PG 16:0_22:6

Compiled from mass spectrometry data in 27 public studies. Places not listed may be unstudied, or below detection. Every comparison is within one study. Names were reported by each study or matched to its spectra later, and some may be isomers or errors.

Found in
liver (Mus musculus); 3 studies
left ventricle (Homo sapiens); 2 studies
iPSC-derived microglia (Homo sapiens); 2 studies
basal ganglia (Mus musculus); 2 studies
cerebellum (Mus musculus); 2 studies
cerebral cortex (Mus musculus); 2 studies
hippocampus (Mus musculus); 2 studies
hypothalamus (Mus musculus); 2 studies
medulla (Mus musculus); 2 studies
midbrain (Mus musculus); 2 studies
olfactory bulb (Mus musculus); 2 studies
pons (Mus musculus); 2 studies
thalamus (Mus musculus); 2 studies
17CM98 cells (Canis lupus familiaris); 1 study
Abram cells (Canis lupus familiaris); 1 study
Angus cells (Canis lupus familiaris); 1 study
Bliley cells (Canis lupus familiaris); 1 study
CML10C2 cells (Canis lupus familiaris); 1 study
CML6M cells (Canis lupus familiaris); 1 study
CMT12 cells (Canis lupus familiaris); 1 study
CMT27 cells (Canis lupus familiaris); 1 study
CTAC cells (Canis lupus familiaris); 1 study
Cindy-HSA cells (Canis lupus familiaris); 1 study
D17 cells (Canis lupus familiaris); 1 study
DH82 cells (Canis lupus familiaris); 1 study
Den-HSA cells (Canis lupus familiaris); 1 study
Gracie cells (Canis lupus familiaris); 1 study
HMPOS cells (Canis lupus familiaris); 1 study
Jones cells (Canis lupus familiaris); 1 study
McKinley cells (Canis lupus familiaris); 1 study
Nike cells (Canis lupus familiaris); 1 study
OS24 cells (Canis lupus familiaris); 1 study
OSA8 cells (Canis lupus familiaris); 1 study
PARKS cells (Canis lupus familiaris); 1 study
STSA-1 cells (Canis lupus familiaris); 1 study
Tyler1 cells (Canis lupus familiaris); 1 study
Tyler2 cells (Canis lupus familiaris); 1 study
Yamane cells (Canis lupus familiaris); 1 study
skeletal muscle (Danio rerio); 1 study
HEK293 cells (Homo sapiens); 1 study
K562 cells (Homo sapiens); 1 study
blood plasma (Homo sapiens); 1 study
A549 cells (Homo sapiens); 1 study
A549 cells (Homo sapiens with Rickettsia parkeri); 1 study
hippocampus (Homo sapiens); 1 study
MIA PaCa-2 cells (Homo sapiens); 1 study
HAP1 cells (Homo sapiens); 1 study
RCC4 cells (Homo sapiens); 1 study
brain (Mus musculus); 1 study
eye (Mus musculus); 1 study
kidney (Mus musculus); 1 study
skeletal muscle (Mus musculus); 1 study
testis (Mus musculus); 1 study
lung airways (Mus musculus); 1 study
lung (Mus musculus); 1 study
lung (Mus musculus with Mycobacterium tuberculosis); 1 study
adipose tissue (Mus musculus); 1 study
heart (Mus musculus); 1 study
bone marrow-derived macrophages (Mus musculus); 1 study
cortex (Mus musculus); 1 study
hippocampus (Rattus norvegicus); 1 study
lung (Rattus norvegicus); 1 study
optic tectum (Xenopus laevis); 1 study

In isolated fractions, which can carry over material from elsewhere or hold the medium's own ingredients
heart, mitochondria (Mus musculus); 1 study
skeletal muscle, mitochondria (Mus musculus); 1 study

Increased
bone marrow-derived macrophages from mice | LPS plus IFNγ vs untreated | 3.3x (n=4)
cerebellum of male and female C57BL/6NCrl mice | 16 weeks vs 3 weeks old | 1.5x (n=16)

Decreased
liver of 8-10 week old male C57BL/6J mice | Fads2 knockout vs wild type | 1.5x (n=3)
skeletal muscle of 8-10 week old male C57BL/6J mice | Fads2 knockout vs wild type | 1.7x (n=3)

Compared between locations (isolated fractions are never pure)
brain regions of 92-week-old wild-type C57BL/6N mice | cerebellum vs cerebral cortex | 1.6x lower (n=16)